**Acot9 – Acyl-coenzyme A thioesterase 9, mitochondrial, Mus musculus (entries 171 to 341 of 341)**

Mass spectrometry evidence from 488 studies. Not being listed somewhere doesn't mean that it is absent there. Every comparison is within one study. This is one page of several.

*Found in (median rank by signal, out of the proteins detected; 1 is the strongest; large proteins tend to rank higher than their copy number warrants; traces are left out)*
• immortalized bone marrow-derived macrophages; no. 1900 of 4800 (4 studies, 660 to 2200)
• MH22a cells; no. 2200 of 6300 (1 study)
• blastocyst; no. 2000 of 5200 (2 studies, 1600 to 2300)
• forearm bone; no. 2200 of 6400 (1 study)
• cytotoxic T cells; no. 2200 of 6700 (4 studies, 1800 to 3100)
• pelvis; no. 2200 of 6100 (1 study)
• neuroblastoma tumor; no. 2500 of 8200 (2 studies, 2100 to 2900)
• forebrain excitatory neurons; no. 1900 of 4700 (1 study)
• cortical neurons (Mus musculus with West Nile virus); no. 2000 of 4800 (1 study)
• intestinal epithelial cells; no. 2400 of 7300 (1 study)
• cerebellum; no. 2200 of 6000 (7 studies, 1000 to 3400)
• B16 cells; no. 2100 of 5600 (1 study)
• J774A.1 cells; no. 2200 of 5900 (1 study)
• femur; no. 2300 of 6200 (1 study)
• leukemia stem cells; no. 2300 of 6100 (2 studies, 1600 to 2900)
• BMA3.1A7 cells; no. 2200 of 5500 (1 study)
• granulosa cells; no. 1700 of 3200 (1 study)
• brainstem; no. 1700 of 3300 (1 study)
• intestine; no. 2600 of 7600 (3 studies, 1700 to 3900)
• osteoclasts; no. 1800 of 3400 (1 study)
• lung adenocarcinoma cells; no. 2300 of 5500 (1 study)
• frontal cortex; no. 2000 of 4200 (3 studies, 770 to 3100)
• pancreatic islets; no. 2800 of 8400 (3 studies, 2400 to 3500)
• sublingual gland; no. 1900 of 3900 (1 study)
• olfactory bulb; no. 2100 of 4800 (2 studies, 870 to 3400)
• muscle satellite cells; no. 1600 of 2700 (1 study)
• retina; no. 2100 of 4500 (7 studies, 1700 to 4600)
• jejunum; no. 2400 of 5400 (3 studies, 2300 to 2400)
• NSC-34 cells; no. 2600 of 6300 (1 study)
• pre-B cells; no. 1800 of 3000 (2 studies, 1600 to 2000)
• small intestine; no. 2600 of 6000 (2 studies, 2400 to 2700)
• somites; no. 2900 of 7500 (1 study)
• anterior presomitic mesoderm; no. 2900 of 7500 (1 study)
• reticulocytes; no. 1700 of 2500 (1 study)
• prostate; no. 1900 of 3100 (2 studies, 1700 to 2200)
• small intestine epithelium; no. 2300 of 4200 (2 studies, 2100 to 2500)
• posterior presomitic mesoderm; no. 3200 of 7400 (1 study)
• retinal progenitor cells; no. 2700 of 4700 (1 study)
• inhibitory forebrain neurons; no. 2400 of 3800 (1 study)
• astrocytes; no. 3300 of 6800 (2 studies, 2900 to 3700)
• B16-F10 cells; no. 3500 of 7400 (1 study)
• liver; no. 3100 of 5800 (34 studies, middle half 2600 to 3500)
• cardiac outflow tract; no. 3300 of 6200 (1 study)
• mammary xenograft tumor (Homo sapiens with Mus musculus); no. 3800 of 8100 (1 study)
• hippocampal graft (Homo sapiens with Mus musculus); no. 3800 of 7600 (1 study)
• mast cells; no. 3600 of 6600 (1 study)
• pancreatic epithelial cells; no. 3500 of 5400 (1 study)

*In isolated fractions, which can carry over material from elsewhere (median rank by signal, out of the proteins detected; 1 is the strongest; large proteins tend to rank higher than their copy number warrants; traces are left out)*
• embryonic fibroblasts, chromatin gradient fraction 5; no. 40 of 570 (1 study)
• GT1-7 cells, mitochondria; no. 180 of 3400 (1 study)
• hepatic stellate cells, membranes; no. 220 of 3900 (1 study)
• small intestinal epithelial cells, membranes; no. 340 of 6400 (1 study)
• GT1-7 cells, light organelle pellet; no. 260 of 3500 (1 study)
• brain, synaptic vesicles; no. 250 of 3100 (1 study)
• bone marrow, membranes; no. 420 of 8500 (1 study)
• kidney tubular epithelial cells, mitochondria; no. 190 of 1400 (1 study)
• embryonic fibroblasts, chromatin gradient fraction 4; no. 230 of 1900 (1 study)
• striatum, synaptosomes; no. 540 of 7800 (1 study)
• kidney, mitochondria; no. 210 of 1100 (2 studies, 200 to 220)
• primary myoblasts, cytoplasm; no. 400 of 3800 (1 study)
• skeletal muscle, mitochondria; no. 210 of 1000 (1 study)
• heart, mitochondria; no. 340 of 2400 (2 studies, 300 to 370)
• brown adipocytes, mitochondria; no. 400 of 3200 (1 study)
• mesothelial cells, membranes; no. 550 of 6000 (1 study)
• brain microvessels, microvascular fragments; no. 720 of 9100 (1 study)
• brown adipose tissue, mitochondria; no. 270 of 1200 (5 studies, 200 to 320)
• cerebral cortex, synaptosomes; no. 640 of 6400 (2 studies, 410 to 870)
• brain and spinal cord, myelin; no. 550 of 4400 (1 study)
• hippocampus, synaptosomes; no. 660 of 4900 (4 studies, 310 to 940)
• C2C12 cells, cytoplasm; no. 830 of 6900 (1 study)
• kidney, nuclear extract; no. 860 of 7200 (1 study)
• brain, mitochondria; no. 540 of 2700 (2 studies, 400 to 680)
• skeletal muscle, soluble fraction; no. 570 of 3100 (1 study)
• lung, nuclear extract; no. 900 of 7400 (1 study)
• prefrontal cortex, synaptic membranes; no. 610 of 3100 (1 study)
• striatum, synaptic membranes; no. 610 of 3000 (1 study)
• hippocampus, FACS-sorted mossy fiber synaptosomes; no. 570 of 2400 (1 study)
• heart, decellularized extracellular matrix; no. 630 of 2600 (1 study)
• embryonic fibroblasts, chromatin gradient fraction 2; no. 560 of 1900 (1 study)
• T-cell blasts, T-cell immunological synaptosomes; no. 770 of 3300 (1 study)
• tail tendon, soluble fraction; no. 700 of 2600 (1 study)
• heart, membranes; no. 990 of 4900 (1 study)
• brain, membranes; no. 920 of 3900 (3 studies, 920 to 990)
• heart left ventricle, soluble fraction; no. 980 of 3800 (1 study)
• gastrocnemius muscle, soluble fraction; no. 1100 of 4300 (1 study)
• pluripotent stem cells, chromatin; no. 1500 of 5600 (1 study)
• gonadal white adipocytes, culture medium; no. 1900 of 6900 (1 study)
• embryonic stem cells, chromatin; no. 2300 of 7900 (1 study)
• hippocampus, cytosol; no. 2300 of 7800 (1 study)

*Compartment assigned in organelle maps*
• mitochondrion; liver, E14TG2a cells, RAW264.7 cells

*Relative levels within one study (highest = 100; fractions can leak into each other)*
• kidney 100, brain 52, liver 19
• kidney 100, brain 48, liver 27
• kidney 100, brain 89, heart 86, lung 67, down to liver 12
• fractions of 4T1 cells: motile vesicles 100, blebbisomes 65, 2800 g pellet 54, large extracellular vesicles 9, down to small extracellular vesicles 1

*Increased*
• angiotensin II infusion vs saline, in aorta segments of adult male Ldlr-/- mice: 1.8× (n=48)
• 4 weeks vs 1 week of age, in brain of C57BL/6J mice: 1.5× (n=9)
• C. rodentium-attached vs non-attached cells, wild-type infection at 6 dpi, in EpCAM+ colonic epithelial cells sorted from distal colon of C57BL/6 mice: 1.4× (n=3)
• CYLD-deficient vs wild-type, day 3 of reprogramming, in mouse embryonic fibroblasts and early iPSC colonies during reprogramming with Yamanaka factors: 2.3× (n=3)
• CYLD-deficient vs wild-type, day 4 of reprogramming, in mouse embryonic fibroblasts and early iPSC colonies during reprogramming with Yamanaka factors: 1.6× (n=3)
• Ctu1 knockout vs control, both with 50 nM rapamycin, in mouse EPP2 pancreatic cancer cells with doxycycline-induced Cas9: 1.5× (n=5)
• COX10 knockout vs wild type, in gastrocnemius muscle of adult male mice: 2.6× (n=3)
• 4 weeks vs 1 week of age, in kidney of C57BL/6J mice: 2.2× (n=10)
• Slc33a1 knockout with empty vector vs Slc33a1 cDNA add-back, in Slc33a1 knockout KPK mouse lung cancer cells: 1.5× (n=3)
• DEN-induced tumor vs saline-treated liver, in mitochondria isolated from liver of adult C3H/HeJ mice: 6.8× (n=8)
• DEN-induced tumor vs nontumor tissue of DEN-treated mice, in mitochondria isolated from liver of adult C3H/HeJ mice: 2.9× (n=9)
• hepatocyte-specific HyD-LIR-Venus expression (Alb-Cre) vs HyD-LIR flox/flox control without Cre, in livers of 5-week-old HyD-LIR flox/flox mice: 7.1×
• advanced NASH (fibrotic) vs normal, in liver of mice: 3× (n=8)
• liver-specific Lonp1 knockout vs wild type, in liver of mice: 3.3× (n=3)
• hepatocyte-specific Atg7 knockout vs control, in cytoplasmic fraction of livers from 3-month-old C57BL/6 mice: 4.7×
• hepatocyte Atg7 knockout with p62 S351A vs control, in cytoplasmic fraction of livers from 3-month-old C57BL/6 mice: 2.8×
• hepatocyte Atg7 knockout with p62 T352A vs control, in cytoplasmic fraction of livers from 3-month-old C57BL/6 mice: 3×
• fast food-mimicking diet vs low-fat diet, both at 22 °C for 16 weeks, in liver of adult male mice: 1.6× (n=6)
• fast food-mimicking diet vs low-fat diet, both at 22 °C for 24 weeks, in liver of adult male mice: 2× (n=6)
• high-fat diet vs normal chow diet, in liver of mice: 1.8× (n=8)
• osmotic stress (sucrose 450 mosm/L, 24 h) vs control medium, both mock transfected, in mouse embryonic fibroblast (MEF) cells: 1.6× (n=5)
• osmotic stress (sucrose 450 mosm/L, 24 h) vs control medium, both Bpgm knockdown, in mouse embryonic fibroblast (MEF) cells: 2.1× (n=5)
• 4F mini-oocytes (day 21) vs in vivo fully grown oocytes, in oocyte-like cells (mini-oocytes) induced in culture from mouse embryonic stem cells vs fully grown oocytes collected from ovaries of mice: 3.1× (n=3)
• 8F mini-oocytes (day 21) vs in vivo fully grown oocytes, in oocyte-like cells (mini-oocytes) induced in culture from mouse embryonic stem cells vs fully grown oocytes collected from ovaries of mice: 2.8× (n=3)
• Mettl9 knockout vs wild type, in neural stem cells differentiated in culture from mouse E14 embryonic stem cells: 2× (n=3)
• 4 weeks vs 1 week of age, in spleen of C57BL/6J mice: 1.7× (n=10)

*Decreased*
• low-quality vs standard-quality feeder layer, medium at 6 h, in conditioned medium of lethally irradiated mouse 3T3-J2 fibroblast feeder cells: quantified only in SQ 6 h (n=3)
• activated vs naive, in primary B cells from mouse lymph nodes: 1.6× (n=3)
• LPS and IL-4 (24 h) vs naive, in CD19+ B cells sorted from lymph nodes of adult C57BL/6 mice: 1.8× (n=3)
• TLR9 ligand added vs none, in wild-type B cells stimulated with anti-IgM and anti-CD40, in splenic CD23+ B cells from mice, purified and stimulated in vitro: 1.3× (n=4)
• TLR9 ligand added vs none, in Rock1 knockout B cells stimulated with anti-IgM and anti-CD40, in splenic CD23+ B cells from mice, purified and stimulated in vitro: 1.3× (n=4)
• anti-CD40 + IL-4 (40 h) vs naive, in B cells purified from lymph nodes of adult C57BL/6 mice: 2.4× (n=3)
• anti-IgM (40 h) vs naive, in B cells purified from lymph nodes of adult C57BL/6 mice: 1.8× (n=3)
• anti-IgM + anti-CD40 (40 h) vs naive, in B cells purified from lymph nodes of adult C57BL/6 mice: 1.9× (n=3)
• anti-IgM + anti-CD40 + IL-4 (40 h) vs naive, in B cells purified from lymph nodes of adult C57BL/6 mice: 2× (n=3)
• anti-IgM + IL-4 (40 h) vs naive, in B cells purified from lymph nodes of adult C57BL/6 mice: 2× (n=3)
• Dot1l knockout vs wild type, in mouse CD8 T cells activated and expanded in culture for 8 days: 1.6× (n=4)
• CD3/CD28 stimulation for 48 h vs not stimulated, Foxk1 knockout, in CD8+ T cells from wild-type mice: 1.6× (n=4)
• Usp30 knockout vs wild type, IL-2 maintained, in in vitro activated cytotoxic T lymphocytes from mouse, maintained in IL-2: 2.3× (n=4)
• Usp30 knockout vs wild type, both restimulated with anti-CD3 for 4.5 h, in in vitro activated cytotoxic T lymphocytes from mouse, maintained in IL-2: 3.1× (n=4)
• Usp30 knockout vs wild type, both restimulated with anti-CD3 for 4.5 h plus cycloheximide, in in vitro activated cytotoxic T lymphocytes from mouse, maintained in IL-2: 4× (n=4)
• day 3 vs day 0 of reprogramming, CYLD-deficient, in mouse embryonic fibroblasts and early iPSC colonies during reprogramming with Yamanaka factors: 1.6× (n=3)
• 48 h of epiblast-like cell induction vs untreated, in mouse embryonic stem cells (E14TG2a) differentiated towards epiblast-like cells: 2.1× (n=4)
• 72 h of epiblast-like cell induction vs untreated, in mouse embryonic stem cells (E14TG2a) differentiated towards epiblast-like cells: 3.1× (n=4)
• epiblast-like cells (48 h differentiation) vs naive embryonic stem cells, both wild type, in epiblast-like cells differentiated for 48 h from mouse J1 embryonic stem cells vs naive mouse J1 embryonic stem cells cultured in 2i/LIF: 4.2× (n=3)
• 8 weeks high-fat diet vs 8 weeks regular chow, in epididymal visceral white adipose tissue of mice: 1.5× (n=5)
• Pam3CSK4 priming then transfected Kdo2-lipid A vs untreated, in immortalized bone-marrow-derived macrophages from mice: 1.7× (n=3)
• Pam3CSK4 priming then transfected lipid IVa vs untreated, in immortalized bone-marrow-derived macrophages from mice: 3.8× (n=3)
• high-fat diet-induced obesity vs chow-fed control, in inguinal white adipose tissue of adult male C57BL/6J mice: 1.9× (n=5)
• wild-type Citrobacter rodentium infection vs uninfected, in intestinal epithelial cells isolated from the colon of mice: 1.3× (n=2)
• IL-4 vs untreated, in cultured primary mouse mast cells: 1.9× (n=4)
• IL-4 and IL-33 vs untreated, in cultured primary mouse mast cells: 1.6× (n=4)
• postnatal day 5 vs day 2, in oocytes isolated from mouse ovaries: 1.6× (n=6)
• Tmem232 knockout vs wild type, in sperm from the cauda epididymis of 8-week-old male mice: 1.6× (n=3)
• smooth muscle-specific LRP1 knockout vs wild type, in superior mesenteric artery of 14-week-old mice: 1.6× (n=4)
• Mov10l1 conditional knockout vs littermate control, in testes of adult mice: 2.4× (n=5)

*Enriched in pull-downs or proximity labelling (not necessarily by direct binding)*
• Twinkle-APEX2 vs empty vector, in APEX2 proximity-labelling streptavidin pull-downs from mouse C2C12 myoblasts: 2.5× (n=3)
• Twinkle-K320E-APEX2 vs empty vector, in APEX2 proximity-labelling streptavidin pull-downs from mouse C2C12 myoblasts: 2.6× (n=3)
• BIN1 isoform 1-TurboID vs cytosolic TurboID proximity labeling, in streptavidin pull-downs of TurboID-biotinylated proteins from mouse N2a neuroblastoma cells stably expressing TurboID, labelled with 50 µM biotin for 30 min: 2.3× (n=3)
• CHD1 antibody pull-down vs IgG control pull-down, in anti-CHD1 pull-downs of crosslinked chromatin from mouse prostate adenocarcinoma epithelial cells vs anti-IgG pull-downs of crosslinked chromatin from mouse prostate adenocarcinoma epithelial cells: 2.4× (n=2)
• SSBP1 antibody vs PABPC1 antibody, in antibody-guided proximity-labeling pull-downs from mouse RAW264.7 macrophage cells: 3.3× (n=3)

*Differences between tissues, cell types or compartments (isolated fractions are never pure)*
• MoVes vs small EVs, in extracellular vesicles from mouse 4T1 breast cancer cells: 230× higher (n=3)
• MoVes vs large EVs, in extracellular vesicles from mouse 4T1 breast cancer cells: 9.1× higher (n=3)
• cerebellum vs hippocampus, males, in Mus musculus synaptic membranes: 1.5× lower (n=4)
• heart vs brown adipose tissue, in Mus musculus mitochondria: 1.7× lower (n=5)
• heart vs skeletal muscle mitochondria, fed, in Mus musculus mitochondria: 2× lower (n=5)
• kidney vs brain, in Mus musculus: 1.9× higher (n=2)
• kidney vs brain, in Mus musculus: 2.1× higher (n=2)
• kidney vs liver, ZT4, in Mus musculus nuclear extract: 8.2× higher (n=3)
• kidney vs liver, ZT7, in Mus musculus nuclear extract: 9.8× higher (n=3)
• kidney vs liver, ZT10, in Mus musculus nuclear extract: 9.5× higher (n=3)
• liver vs brain, in Mus musculus: 2.8× lower (n=2)
• liver vs brain, in Mus musculus: 1.8× lower (n=2)
• lung vs liver, ZT7, in Mus musculus nuclear extract: 9.4× higher (n=3)
• lung vs liver, ZT10, in Mus musculus nuclear extract: 4.9× higher (n=3)
• TIS vs parental cell lysate, in Mus musculus T-cell blasts: 15× lower (n=3)
• exosomes vs parental cell lysate, in Mus musculus T-cell blasts: 5.3× higher (n=3)
• TIS vs parental cell lysate, in Mus musculus T-cell blasts: 4.8× higher (n=3)